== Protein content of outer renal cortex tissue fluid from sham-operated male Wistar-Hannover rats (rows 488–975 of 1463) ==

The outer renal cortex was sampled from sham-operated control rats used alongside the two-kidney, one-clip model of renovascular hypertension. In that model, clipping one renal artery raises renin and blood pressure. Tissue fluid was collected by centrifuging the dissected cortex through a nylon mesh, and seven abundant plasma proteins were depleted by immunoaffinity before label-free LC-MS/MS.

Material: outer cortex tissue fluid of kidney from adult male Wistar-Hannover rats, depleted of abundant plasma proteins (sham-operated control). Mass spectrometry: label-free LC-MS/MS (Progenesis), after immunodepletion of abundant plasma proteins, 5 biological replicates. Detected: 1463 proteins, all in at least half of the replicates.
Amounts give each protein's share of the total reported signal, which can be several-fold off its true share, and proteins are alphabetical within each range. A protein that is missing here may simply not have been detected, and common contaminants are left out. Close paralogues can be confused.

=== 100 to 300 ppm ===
gene	name
Abhd11	Protein Abhd11
Abracl	Protein Abracl (RCG57402, isoform CRA_b)
Acaa1b/Acaa1a	3-ketoacyl-CoA thiolase B, peroxisomal
Acad10	Protein Acad10
Acot1	Acyl-coenzyme A thioesterase 1
Acsm3	Acyl-coenzyme A synthetase ACSM3, mitochondrial
Actn1	Alpha-actinin-1
Ada	Adenosine deaminase
Adh1	Alcohol dehydrogenase 1
Adhfe1	Hydroxyacid-oxoacid transhydrogenase, mitochondrial
Agt	Angiotensinogen
Ahcyl2	Adenosylhomocysteinase (EC 3.3.1.1)
Aifm1	Apoptosis-inducing factor 1, mitochondrial
Aimp1	Protein Aimp1 (Small inducible cytokine subfamily E, member 1)
Akr1c1	Aldo-keto reductase family 1, member C1
Amt	Aminomethyltransferase (EC 2.1.2.10)
Anp32e	Acidic leucine-rich nuclear phosphoprotein 32 family member E
Ap2b1	AP-2 complex subunit beta
Apex1	DNA repair nuclease/redox regulator APEX1
Arhgdib	Protein Arhgdib (Rho, GDP dissociation inhibitor (GDI) beta) (Rho, GDP dissociation inhibitor (GDI) beta, isoform CRA_a)
Arpc1b	Actin-related protein 2/3 complex subunit 1B
Atp1a1	Sodium/potassium-transporting ATPase subunit alpha-1
Atp5f1d	ATP synthase F(1) complex subunit delta, mitochondrial
Atp6v1c1	V-type proton ATPase subunit C 1
Atp6v1e1	ATPase, H+ transporting, V1 subunit E isoform 1, isoform CRA_a (V-type proton ATPase subunit E 1)
Atp6v1g1	ATPase, H transporting, lysosomal V1 subunit G1 (Protein Atp6v1g1) (RCG55259, isoform CRA_c)
Bckdha	2-oxoisovalerate dehydrogenase subunit alpha, mitochondrial
Bckdhb	2-oxoisovalerate dehydrogenase subunit beta, mitochondrial
C2	Complement factor B, isoform CRA_b (Protein C2)
Ca3	Carbonic anhydrase 3
Cand1	Cullin-associated NEDD8-dissociated protein 1
Caprin1	Caprin-1
Capza1	F-actin-capping protein subunit alpha-1
Cbr1	Carbonyl reductase [NADPH] 1
Cbs	Cystathionine beta-synthase
Cct8	Chaperonin subunit 8 (Theta) (Predicted), isoform CRA_a (Protein Cct8)
Cmpk1	UMP-CMP kinase
Col18a1	Procollagen, type XVIII, alpha 1, isoform CRA_a (Protein Col18a1)
Copa	Protein Copa (RCG20221, isoform CRA_b)
Cpped1	Serine/threonine-protein phosphatase CPPED1
Crat	Carnitine O-acetyltransferase
Crk	Adapter molecule crk
Crp	C-reactive protein
Csrp1	Cysteine and glycine-rich protein 1
Cst3	Cystatin-C
Cstb	Cystatin-B
D3ZCH6	Ribonuclease T2
Dbnl	Drebrin-like protein
Dbt	Dihydrolipoamide branched chain transacylase E2 (Dihydrolipoamide branched chain transacylase E2, isoform CRA_b) (Protein Dbt)
Dcps	m7GpppX diphosphatase
Ddah2	Putative hydrolase DDAH2
Ddb1	DNA damage-binding protein 1
Dusp3	MAGUK p55 subfamily member 3
Echdc2	Enoyl Coenzyme A hydratase domain containing 2 (Predicted), isoform CRA_a (Protein Echdc2)
Eci2	Enoyl-CoA delta isomerase 2
Eif2s1	Eukaryotic translation initiation factor 2 subunit 1
Eif2s3	Eukaryotic translation initiation factor 2 subunit 3, X-linked
Eif3i	Eukaryotic translation initiation factor 3 subunit I
Eif4a2	Eukaryotic initiation factor 4A-II
Eif4b	Eukaryotic translation initiation factor 4B (Protein Eif4b)
Elavl1	ELAV-like protein 1
Eml2	Echinoderm microtubule-associated protein-like 2
Enpep	Glutamyl aminopeptidase
Entpd5	Ectonucleoside triphosphate diphosphohydrolase 5
Erp29	Endoplasmic reticulum resident protein 29
Ewsr1	Ewsr1 protein (Protein Ewsr1) (RCG36110, isoform CRA_a)
Fermt2	Fermitin family homolog 2 (Drosophila) (Protein Fermt2) (RCG61183, isoform CRA_b)
Fggy	Protein Fggy
Fkbp3	Peptidyl-prolyl cis-trans isomerase
Fkbp4	Peptidyl-prolyl cis-trans isomerase FKBP4
Frrs1	Protein Frrs1
Fuca1	Tissue alpha-L-fucosidase
Fuom	Protein Fuom (Protein LOC100911225) (Similar to RIKEN cDNA 1810014F10 gene (Predicted), isoform CRA_e)
G6pdx	Glucose-6-phosphate 1-dehydrogenase
Ganab	Alpha glucosidase 2 alpha neutral subunit (Predicted) (Protein Ganab)
Gart	Phosphoribosylglycinamide formyltransferase, isoform CRA_a (Protein Gart)
Gldc	Glycine decarboxylase (Predicted), isoform CRA_a (Protein Gldc)
Glrx3	Glutaredoxin-3
Glyctk	Glycerate kinase
Gmfb	Glia maturation factor beta
Gnmt	Glycine N-methyltransferase
Grpel1	GrpE protein homolog 1, mitochondrial
Gsta2	Glutathione S-transferase alpha-2
Gsta6	Glutathione S-transferase A6
Gstm1	Glutathione S-transferase Mu 1
Gstt1	Glutathione S-transferase theta-1
Hars	Dead end homolog 1 (Zebrafish) (Histidyl-tRNA synthetase) (Protein Hars)
Hdlbp	Vigilin
Hibch	3-hydroxyisobutyryl-CoA hydrolase, mitochondrial
Hnmt	Histamine N-methyltransferase
Hnrnpa3	Heterogeneous nuclear ribonucleoprotein A3
Hnrnpc	Heterogeneous nuclear ribonucleoprotein C
Hnrnpf	Heterogeneous nuclear ribonucleoprotein F
Hnrnpm	Heterogeneous nuclear ribonucleoprotein M
Hnrnpul2	Protein Hnrnpul2
Hprt1	Hypoxanthine-guanine phosphoribosyltransferase
Hspa1a	Heat shock 70 kDa protein 1A/1B (Heat shock 70 kDa protein 1/2) (HSP70-1/HSP70-2) (HSP70.1/HSP70.2)
Hspg2	Protein Hspg2
Hyi	Hydroxypyruvate isomerase (EC 5.3.1.22)
Idh3g	Isocitrate dehydrogenase [NAD] subunit gamma 1, mitochondrial
Itih3	Inter-alpha-trypsin inhibitor heavy chain H3
Krt18	Keratin, type I cytoskeletal 18
Lamc1	Protein Lamc1
Ldhd	Ac2-202 (Protein Ldhd)
Lhpp	Phospholysine phosphohistidine inorganic pyrophosphate phosphatase
LOC100363915	S-adenosylmethionine synthase (EC 2.5.1.6)
LOC100911431	Protein LOC100911431
LOC100911959	Ubiquitin carboxyl-terminal hydrolase (EC 3.4.19.12)
LOC501282	Protein LOC501282
LOC681996	LOC681996 protein (Protein LOC681996) (RCG20659, isoform CRA_b)
Lrpprc	Leucine-rich PPR motif-containing protein, mitochondrial
Lta4h	Leukotriene A-4 hydrolase
Lum	Lumican
Mapre1	Microtubule-associated protein RP/EB family member 1
Mep1a	Meprin A subunit alpha
Minpp1	Multiple inositol polyphosphate phosphatase 1 (RCG47320)
Mpi	Mannose-6-phosphate isomerase
Mthfd1	C-1-tetrahydrofolate synthase, cytoplasmic
Mug1	Murinoglobulin-1
Mut	Protein Mut (RCG43751)
Mvp	Major vault protein
Mylk	Protein Mylk
Naga	Alpha-N-acetylgalactosaminidase
Nampt	Nicotinamide phosphoribosyltransferase
Nipsnap1	4-nitrophenylphosphatase domain and non-neuronal SNAP25-like protein homolog 1 (C. elegans), isoform CRA_b (Protein Nipsnap1)
Nln	Neurolysin, mitochondrial
Nme1	Nucleoside diphosphate kinase A
Nsfl1c	NSFL1 cofactor p47
Nt5c2	Cytosolic purine 5'-nucleotidase
Obp3	Alpha-2u globulin (Protein LOC259244) (RCG31988)
Otub1	Ubiquitin thioesterase OTUB1
P56571	ES1 protein homolog, mitochondrial
Pacsin2	Protein kinase C and casein kinase substrate in neurons 2 protein
Pafah1b1	Platelet-activating factor acetylhydrolase IB subunit alpha
Pccb	Propionyl-CoA carboxylase beta chain, mitochondrial
Pdia6	Protein disulfide-isomerase A6
Pecr	Peroxisomal trans-2-enoyl-CoA reductase
Pgm3	Phosphoglucomutase 3 (Predicted), isoform CRA_a (Protein Pgm3)
Phpt1	Phosphohistidine phosphatase 1 (Predicted), isoform CRA_a (Protein Phpt1)
Picalm	Phosphatidylinositol-binding clathrin assembly protein
Pitpna	Phosphatidylinositol transfer protein alpha isoform
Pitrm1	Pitrilysin metallepetidase 1 (Predicted) (Protein Pitrm1)
Pmm2	Phosphomannomutase 2 (Phosphomannomutase 2 (Predicted)) (Protein Pmm2)
Ppa1	Protein Ppa1
Ppid	Peptidyl-prolyl cis-trans isomerase D
Ppif	Peptidyl-prolyl cis-trans isomerase F, mitochondrial
Ppp2ca	Serine/threonine-protein phosphatase 2A catalytic subunit alpha isoform
Ppp2r4	Protein Ppp2r4 (Protein phosphatase 2A activator, regulatory subunit 4) (Protein phosphatase 2A, regulatory subunit B (PR 53) (Predicted))
Prep	Prolyl endopeptidase
Prkar1a	cAMP-dependent protein kinase type I-alpha regulatory subunit
Prkar2a	cAMP-dependent protein kinase type II-alpha regulatory subunit
Psma3	Proteasome subunit alpha type-3
Psma6	Proteasome subunit alpha type-6
Psmb3	Proteasome subunit beta type-3
Psmb4	Proteasome subunit beta type-4
Psmb5	Proteasome subunit beta type (EC 3.4.25.1)
Pura	Transcriptional activator protein Pur-alpha
Q5PQK2	Fus RNA binding protein
Qprt	Nicotinate-nucleotide pyrophosphorylase [carboxylating]
Rab11b	Ras-related protein Rab-11B
Rab14	RAB14, member RAS oncogene family (Ras-related protein Rab-14)
Rab1b	Ras-related protein Rab-1B
Rab5c	Protein Rab5c (RCG32615, isoform CRA_a) (Rab5c protein)
Rac1	Ras-related C3 botulinum toxin substrate 1
Rack1	Small ribosomal subunit protein RACK1
Rbbp9	Serine hydrolase RBBP9
Rbmxl1/Rbmxrtl/Rbmx	RNA binding motif protein, X-linked-like-1
Rpl12	Large ribosomal subunit protein uL11
Rpl5	Large ribosomal subunit protein uL18
Rrbp1	Protein Rrbp1
Rtcb	RNA-splicing ligase RtcB homolog
Sdha	Succinate dehydrogenase [ubiquinone] flavoprotein subunit, mitochondrial
Serpina3n	Serine protease inhibitor A3N
Set	Protein SET
Sfpq	Protein Sfpq
Sh3bgrl	SH3 domain-binding glutamic acid-rich-like protein
Ssb	Lupus La protein homolog
Stard10	Protein Stard10 (START domain containing 10, isoform CRA_b) (StAR-related lipid transfer (START) domain containing 10)
Syncrip	Heterogeneous nuclear ribonucleoprotein Q
Tgfbi	Protein Tgfbi
Tgm2	Protein-glutamine gamma-glutamyltransferase 2
Timm13	Mitochondrial import inner membrane translocase subunit Tim13
Timm8a	Mitochondrial import inner membrane translocase subunit Tim8 A
Tmsb4x	Thymosin beta-4
Tnfaip8	Protein Tnfaip8 (Tumor necrosis factor, alpha-induced protein 8 (Predicted), isoform CRA_b)
Tpk1	Protein Tpk1 (RCG28258, isoform CRA_a) (Tpk1 protein)
Tubb4b	Tubulin beta-4B chain
U2af2	Protein U2af2
Ush1c	Protein Ush1c (RCG54280) (Usher syndrome 1C homolog (Human))
Uso1	General vesicular transport factor p115
Vapa	Vesicle-associated membrane protein-associated protein A
Vat1	Synaptic vesicle membrane protein VAT-1 homolog
Vill	Protein Vill
Vim	Vimentin
Vps35	Protein Vps35 (Vacuolar protein sorting 35 (Mapped), isoform CRA_b)

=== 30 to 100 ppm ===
symbol	name
Acad8	Protein Acad8
Acadsb	Short/branched chain specific acyl-CoA dehydrogenase, mitochondrial
Acat2	Acetyl-CoA acetyltransferase, cytosolic
Acp2	Lysosomal acid phosphatase
Acp6	Acid phosphatase 6, lysophosphatidic (Protein Acp6)
Acsf2	Medium-chain acyl-CoA ligase ACSF2, mitochondrial
Acsl1	Long-chain-fatty-acid--CoA ligase 1
Acyp1	Acylphosphatase (EC 3.6.1.7)
Add3	Gamma-adducin
Adsl	Adenylosuccinate lyase (Predicted) (Protein Adsl)
Aebp1	Adipocyte enhancer-binding protein 1
Afm	Afamin
Agrn	Agrin
Akr1b10	Protein Akr1b10
Akr1c13	Protein Akr1c12
Akr1e2	1,5-anhydro-D-fructose reductase
Alb	Albumin
Ang	Angiogenin ribonuclease 1 (Protein Ang) (Ribonuclease, RNase A family 4, isoform CRA_a)
Api5	Api5 protein (Protein Api5) (RCG26895, isoform CRA_b)
Apoe	Apolipoprotein E
Arcn1	Coatomer subunit delta
Arpc1a	Actin-related protein 2/3 complex subunit 1A
Arpc3	Actin related protein 2/3 complex, subunit 3 (Actin related protein 2/3 complex, subunit 3 (Predicted), isoform CRA_b) (Protein Arpc3)
Arpc5	Actin-related protein 2/3 complex subunit 5
Asmtl	Protein Asmtl
Atp6v1h	Protein Atp6v1h
Azgp1	Zinc-alpha-2-glycoprotein
B2m	Beta-2-microglobulin
Banf1	Barrier-to-autointegration factor
Bin1	Myc box-dependent-interacting protein 1
Btf3	Basic transcription factor 3 (Protein Btf3) (RCG44623, isoform CRA_b)
Bucs1	Protein Bucs1
C9	Complement component C9
Ca5b	Carbonic anhydrase 5B, mitochondrial
Cacybp	Calcyclin-binding protein
Capn1	Calpain-1 catalytic subunit
Capn2	Calpain-2 catalytic subunit
Capns1	Calpain small subunit 1
Cbx3	Chromobox homolog 3 (HP1 gamma homolog, Drosophila) (Chromobox homolog 3 (HP1 gamma homolog, Drosophila), isoform CRA_a) (Protein Cbx3)
Ccdc58	Coiled-coil domain containing 58 (Predicted), isoform CRA_c (Protein Ccdc58)
Cct3	T-complex protein 1 subunit gamma
Cct4	T-complex protein 1 subunit delta
Cct6a	Chaperonin containing Tcp1, subunit 6A (Zeta 1) (Chaperonin subunit 6a (Zeta)) (Protein Cct6a)
Cct7	Protein Cct7 (RCG55994, isoform CRA_c)
Cd2ap	CD2-associated protein
Cd74	H-2 class II histocompatibility antigen gamma chain
Cdc37	Hsp90 co-chaperone Cdc37
Cdc42	Cell division control protein 42 homolog
Ces1c	Carboxylesterase 1C
Ces2g	Protein Ces2g (Similar to 2210023G05Rik protein (Predicted))
Cfi	Complement factor I
Ckmt1b	Creatine kinase, mitochondrial 1, ubiquitous (Protein Ckmt1b)
Clpp	ATP-dependent Clp protease proteolytic subunit (EC 3.4.21.92)
Clta	Clathrin light chain A
Clu	Clusterin
Cnpy2	Canopy 2 homolog (Zebrafish) (Protein Cnpy2) (RCG42492)
Coasy	Coenzyme A synthase (Protein Coasy)
Col12a1	Collagen alpha-1(XII) chain
Copb2	Coatomer subunit beta'
Cops2	COP9 signalosome complex subunit 2
Cops4	COP9 signalosome complex subunit 4
Coro1a	Coronin-1A
Coro1b	Coronin-1B
Coro1c	Coronin
Coro7	Coronin-7
Ctnnb1	Catenin beta-1
Ctss	Cathepsin S
Cubn	Cubilin
Cuta	Protein CutA
Cyb5a	Cytochrome b5
Cyb5r3	NADH-cytochrome b5 reductase 3
Cygb	Cytoglobin
Dctn2	Dynactin subunit 2
Ddx17	RNA helicase
Eea1	Protein Eea1
Eif2a	Eukaryotic translation initiation factor 2 subunit 1 (Eukaryotic translation initiation factor 2A, isoform CRA_a)
Eif3a	Eukaryotic translation initiation factor 3 subunit A
Eif3c	Eukaryotic translation initiation factor 3 subunit C
Eif3d	Eukaryotic translation initiation factor 3 subunit D
Eif3h	Eukaryotic translation initiation factor 3 subunit H
Eif3j	Eukaryotic translation initiation factor 3 subunit J
Eif3l	Eukaryotic translation initiation factor 3 subunit L
Eif3m	Eukaryotic translation initiation factor 3 subunit M (eIF3m)
Eif4a1	Eukaryotic translation initiation factor 4A1 (Eukaryotic translation initiation factor 4A1, isoform CRA_c) (Protein Eif4a1)
Eif4g2	Protein Eif4g2
Eif4h	Eukaryotic translation initiation factor 4H
Eif5	Eukaryotic translation initiation factor 5
Eif6	Eukaryotic translation initiation factor 6
Elob	Elongin-B
Eloc	Elongin-C
Eml4	Echinoderm microtubule associated protein like 4 (Predicted), isoform CRA_a (Protein Eml4)
Eno2	Gamma-enolase
Enoph1	Enolase-phosphatase E1
Enpp5	Ectonucleotide pyrophosphatase/phosphodiesterase family member 5
Epb41l1	Band 4.1-like protein 1
Epb41l3	Erythrocyte protein band 4.1-like 3 (Protein Epb41l3)
Eps8l2	EPS8-like 2 (Predicted), isoform CRA_d (Protein Eps8l2)
Erh	Protein Erh
Erp44	BWK4 (Protein Erp44) (RCG60340)
Fabp4	Fatty acid-binding protein, adipocyte
Fabp5	Fatty acid-binding protein 5
Fetub	Fetuin-B
Fhit	Bis(5'-adenosyl)-triphosphatase
Fkbp2	Peptidyl-prolyl cis-trans isomerase
Fscn1	Fascin
Fth1	Ferritin
Ftl1/Ripor2	Ferritin light chain 1
G3bp1	Protein G3bp1
G3bp2	GTPase activating protein (SH3 domain) binding protein 2 (Protein G3bp2) (Similar to RNA-binding protein isoform G3BP-2a, isoform CRA_b)
Galns	N-acetylgalactosamine-6-sulfatase
Gars1	Glycine--tRNA ligase
Gbp2	Guanylate-binding protein 2
Ggt1	Glutathione hydrolase 1 proenzyme
Gipc2	PDZ domain-containing protein GIPC2
Gla	Protein Gla
Glod4	Glyoxalase domain-containing protein 4
Gnai2	Guanine nucleotide-binding protein G(i) subunit alpha-2
Gphn	Gephyrin
Grsf1	Protein Grsf1
Hadha	Trifunctional enzyme subunit alpha, mitochondrial
Hbb-b1	Protein Hbb-b1 (Zero beta-1 globin)
Hdhd3	Haloacid dehalogenase-like hydrolase domain containing 3 (Protein Hdhd3) (RCG55172)
Hmgcs2	Hydroxymethylglutaryl-CoA synthase, mitochondrial
Hnrnph2	Heterogeneous nuclear ribonucleoprotein H2
Hrg	Histidine-rich glycoprotein
Hsdl2	Hydroxysteroid dehydrogenase-like protein 2
Hspa12a	Heat shock 70kDa protein 12A (Predicted), isoform CRA_a (Protein Hspa12a)
Hspa2	Heat shock-related 70 kDa protein 2
Hsph1	Heat shock protein 105 kDa
Iba57	Protein Iba57 (RCG34648)
Ide	Insulin-degrading enzyme
Idh3B	Isocitrate dehydrogenase [NAD] subunit beta, mitochondrial
Ilf2	Interleukin enhancer-binding factor 2
Inpp1	Inositol polyphosphate-1-phosphatase (Protein Inpp1) (RCG22563)
Isca2	Protein RGD1563216 (RCG20978, isoform CRA_e)
Isoc2	Isochorismatase domain-containing protein 2
Itih4	Protein Itih4
Kars1	Lysine--tRNA ligase
Kng1l1	T-kininogen 2
Kpnb1	Importin subunit beta-1
Krt19	Keratin, type I cytoskeletal 19
Krt7	Keratin complex 2, basic, gene 7, isoform CRA_a (Keratin, type II cytoskeletal 7)
Krt8	Keratin, type II cytoskeletal 8
Kyat3	Kynurenine--oxoglutarate transaminase 3
Lama5	Laminin, alpha 5, isoform CRA_a (Protein Lama5)
Lamp1	Lysosome-associated membrane glycoprotein 1
Lgals1	Galectin-1
Lgalsl	Hspc159 protein (Protein Lgalsl) (RCG23337, isoform CRA_a)
Lin7c	Protein lin-7 homolog C
LOC100360573	40S ribosomal protein S12
LOC100912618	Protein LOC100912618
LOC687711	Protein LOC687711 (RCG60635, isoform CRA_b)
Lrrc59	Leucine-rich repeat-containing protein 59
Lsm2	LSM2 homolog, U6 small nuclear RNA associated
Lyz1	Lysozyme C-1
Lztfl1	Leucine zipper transcription factor-like protein 1
Macroh2a1	Core histone macro-H2A.1
Magoh	Protein mago nashi homolog
Manba	Beta-mannosidase
Mapk1	Mitogen-activated protein kinase 1
Mat2b	Methionine adenosyltransferase 2 subunit beta
Matr3	Matrin-3
Me2	Malic enzyme
Me3	Malic enzyme
Mep1b	Meprin A subunit beta
Metap1	Methionine aminopeptidase (EC 3.4.11.18)
Mettl26	Methyltransferase-like 26
Mgll	Monoglyceride lipase
Mlycd	Malonyl-CoA decarboxylase, mitochondrial
Msi2	Protein Msi2
Msrb1	Methionine-R-sulfoxide reductase B1
Mthfs	
Myo6	Protein Myo6
Nagk	N-acetyl-D-glucosamine kinase
Nap1l1	Nucleosome assembly protein 1-like 1
Nap1l4	Nucleosome assembly protein 1-like 4
Napsa	Napsin (Napsin A aspartic peptidase) (Napsin A aspartic peptidase, isoform CRA_a) (Protein Napsa)
Naxd	ATP-dependent (S)-NAD(P)H-hydrate dehydratase
Nherf2	Na(+)/H(+) exchange regulatory cofactor NHE-RF2
Nme3	Nucleoside diphosphate kinase (EC 2.7.4.6)
Nmral1	NmrA-like family domain-containing protein 1
Nono	Non-POU domain-containing octamer-binding protein
Npl	N-acetylneuraminate lyase
Nqo2	Ribosyldihydronicotinamide dehydrogenase [quinone]
Nudc	Nuclear migration protein nudC
Nudt21	Cleavage and polyadenylation specificity factor subunit 5
Ostf1	Osteoclast-stimulating factor 1
P11517	Hemoglobin subunit beta-2
Pabpc4	Pabpc4 protein (Protein Pabpc4)
Paics	Bifunctional phosphoribosylaminoimidazole carboxylase/phosphoribosylaminoimidazole succinocarboxamide synthetase
Parva	Alpha-parvin
Pcca	Propionyl-CoA carboxylase alpha chain, mitochondrial
Pcmt1	Protein-L-isoaspartate(D-aspartate) O-methyltransferase
Pdlim5	PDZ and LIM domain protein 5
Pdxk	Pyridoxal kinase
Pea15	Astrocytic phosphoprotein PEA-15
Pfas	Protein LOC100912917
Pgls	6-phosphogluconolactonase
Pgm2	Phosphoglucomutase 1 (Predicted) (Protein Pgm2)
Phgdh	D-3-phosphoglycerate dehydrogenase
Pkm	Pyruvate kinase PKM
Plcb1	1-phosphatidylinositol 4,5-bisphosphate phosphodiesterase beta-1
Plg	Plasminogen
Plin3	Protein Plin3
Pmpcb	Mitochondrial-processing peptidase subunit beta
Ppcs	Protein Ppcs (RCG50172, isoform CRA_b)
Ppp1r7	Protein phosphatase 1 regulatory subunit 7
Ppt1	Palmitoyl-protein thioesterase 1
Prpf19	Pre-mRNA-processing factor 19
Psmb6	Proteasome subunit beta type-6
Psmb7	Proteasome subunit beta type-7
Psmd1	26S proteasome non-ATPase regulatory subunit 1
Psmd11	26S proteasome non-ATPase regulatory subunit 11
Psmd3	Proteasome (Prosome, macropain) 26S subunit, non-ATPase, 3 (Proteasome (Prosome, macropain) 26S subunit, non-ATPase, 3, isoform CRA_b) (Protein Psmd3)
Psmd7	Proteasome (Prosome, macropain) 26S subunit, non-ATPase, 7 (Predicted) (Protein Psmd7)
Q566E4	Heterogeneous nuclear ribonucleoprotein Q
Q642A4	UPF0598 protein C8orf82 homolog
Qars1	Glutamine--tRNA ligase
Rab11a	Ras-related protein Rab-11A
Rab21	Ras-related protein Rab-21
Rab5b	Protein Rab5b (RAB5B, member RAS oncogene family) (RAB5B, member RAS oncogene family (Predicted), isoform CRA_c)
Rad23b	UV excision repair protein RAD23 homolog B
Rars1	Arginine--tRNA ligase, cytoplasmic
Renbp	N-acylglucosamine 2-epimerase
RGD1304704	LRRGT00192 (Protein RGD1304704)
RGD1309586	Protein RGD1309586 (RCG20177)
RGD1311345	Protein RGD1311345 (Similar to CG9752-PA)
Rhoa	Transforming protein RhoA
Rpl11	Large ribosomal subunit protein uL5
Rpl22	Large ribosomal subunit protein eL22
Rpl4	Large ribosomal subunit protein uL4
Rps2	40S ribosomal protein S2
Rps3	Small ribosomal subunit protein uS3
Rps5	Ribosomal protein S5, isoform CRA_b (Rps5 protein) (Uncharacterized protein)
S100a11	Protein S100-A11
Sar1a	Protein Sar1a (SAR1 gene homolog A (S. cerevisiae), isoform CRA_b) (SAR1 homolog A (S. cerevisiae))
Scp2	Sterol carrier protein 2
Scrn3	Protein Scrn3 (Secernin 3)
Sephs1	Protein Sephs1 (Selenophosphate synthetase 1, isoform CRA_a)
Septin11	Septin-11
Septin2	Septin-2
Septin7	Septin-7
Serpina3l	Serine protease inhibitor A3L
Serpinb6	Protein Serpinb6 (Serine (Or cysteine) peptidase inhibitor, clade B, member 6a) (Serine (Or cysteine) peptidase inhibitor, clade B, member 6a, isoform CRA_a)
Sf1	Protein Sf1
Sgta	Small glutamine-rich tetratricopeptide repeat-containing protein alpha
Sh3bgrl3	SH3 domain-binding glutamic acid-rich-like protein 3
Shpk	Carbohydrate kinase-like, isoform CRA_b (Protein Shpk) (Sedoheptulokinase)
Siae	Sialate O-acetylesterase
Skp1	S-phase kinase-associated protein 1
Slc3a1	Amino acid transporter heavy chain SLC3A1
Smarcc2	Protein Smarcc2
Snrpd1	Protein Snrpd1 (Small nuclear ribonucleoprotein D1) (Small nuclear ribonucleoprotein D1 (Predicted))
Snrpe	Protein LOC100361838
Snrpf	Protein Snrpf (RCG48672)
Snx12	Protein Snx12
Snx2	Protein Snx2 (Sorting nexin 2)
Snx5	Sorting nexin-5
Snx6	Protein Snx6 (Sorting nexin 6) (Sorting nexin 6 (Predicted))
Sri	LOC683667 protein (Protein Sri)
Strap	Serine-threonine kinase receptor-associated protein
Sub1	Activated RNA polymerase II transcriptional coactivator p15
Swap70	Protein Swap70 (SWAP complex protein (Predicted), isoform CRA_b)
Tars1	Threonine--tRNA ligase 1, cytoplasmic
Tbc1d13	Protein Tbc1d13
Tcea1	Transcription elongation factor A protein 1
Tcp1	T-complex protein 1 subunit alpha
Thoc4	Protein Thoc4 (RCG32827, isoform CRA_a)
Thop1	Thimet oligopeptidase
Tmpo	Lamina-associated polypeptide 2, isoform beta
Tmsb10	Thymosin beta-10
Tns1	Protein Tns1
Tpd52	Protein Tpd52 (Tumor protein D52 (Predicted))
Trap1	Heat shock protein 75 kDa, mitochondrial
Tsc22d1	TSC22 domain family protein 1
Tsfm	Elongation factor Ts, mitochondrial
Tsn	Protein Tsn
Ttr	Transthyretin
Tuba4a	Tubulin alpha-4A chain
Txnrd2	Thioredoxin reductase 2, mitochondrial
Ubb/Rps27a/Uba52/…	Polyubiquitin-B
Ube2m	Protein Ube2m (Ubiquitin-conjugating enzyme E2M (UBC12 homolog, yeast) (Predicted), isoform CRA_a)
Uchl3	Ubiquitin carboxyl-terminal hydrolase isozyme L3
Urod	Uroporphyrinogen decarboxylase (EC 4.1.1.37)
Usp14	Ubiquitin carboxyl-terminal hydrolase (EC 3.4.19.12)
Vars1	Valine--tRNA ligase
Vps26a	Vacuolar protein sorting-associated protein 26A
Vps29	Vacuolar protein sorting-associated protein 29
Vta1	Protein Vta1 (Vps20-associated 1 homolog (S. cerevisiae))
Yars1	Tyrosine--tRNA ligase, cytoplasmic
Ybx1/Ybx3	Y-box-binding protein 1
Zadh2	Protein Zadh2
Zbtb8os	Protein Zbtb8os-ps1